## Igkv16-104 Immunoglobulin kappa variable 16-104, Mus musculus [A0A0B4J1I1]

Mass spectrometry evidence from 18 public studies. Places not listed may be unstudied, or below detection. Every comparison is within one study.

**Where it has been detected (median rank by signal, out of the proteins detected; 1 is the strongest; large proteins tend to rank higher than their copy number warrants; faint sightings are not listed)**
- afferent mesenteric lymph: #150 of 330 (1 study)
- blood plasma: #190 of 390 (8 studies, middle half 190 to 230)
- efferent mesenteric lymph: #210 of 350 (1 study)
- cerebrospinal fluid: #750 of 1500 (2 studies, 720 to 780)
- synovial fluid: #1100 of 2000 (1 study)
- bloodstream-form parasites (Trypanosoma brucei brucei with Mus musculus): #1900 of 5300 (1 study)
- lung: #3600 of 6000 (2 studies, 2400 to 4800)
- heart: #3600 of 5500 (1 study)
- thoracic aorta: #4600 of 7900 (1 study)
- stomach: #4900 of 7700 (1 study)
- intestine: #5200 of 8000 (1 study)
- intestinal epithelial cells: #5100 of 7300 (1 study)

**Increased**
- 12 days after Trypanosoma brucei brucei infection vs before infection, in control Black mice — blood plasma of C57BL/6 (Black) mice — 8.9-fold (n=3)
- 12 days after Trypanosoma brucei brucei infection vs before infection, in haptoglobin-knockout mice — blood plasma of haptoglobin-knockout mice — 20-fold (n=3)
- 4 weeks vs 1 week of age — spleen of C57BL/6J mice — quantified only in 4 weeks (n=10)

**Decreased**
- 5 days after Trypanosoma brucei brucei infection vs before infection, in control Black mice — blood plasma of C57BL/6 (Black) mice — 3-fold (n=4)
- pexidartinib (PLX3397) microglia depletion vs untreated control — cerebrospinal fluid of 3-month-old C57BL/6J mice — 2-fold (n=9)